== CHLRE_17g734500v5, Uncharacterized protein, Chlamydomonas reinhardtii ==

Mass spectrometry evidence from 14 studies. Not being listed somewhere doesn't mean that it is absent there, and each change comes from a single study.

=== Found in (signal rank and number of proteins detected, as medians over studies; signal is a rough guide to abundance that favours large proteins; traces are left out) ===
cultured cells	rank 300 of 2600 (12 studies, middle half 250 to 380)

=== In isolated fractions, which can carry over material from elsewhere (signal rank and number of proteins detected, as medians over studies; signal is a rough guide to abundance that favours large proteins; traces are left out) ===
cultured cells, membranes	rank 290 of 1800 (1 study)
cultured cells, thylakoids	rank 360 of 2200 (1 study)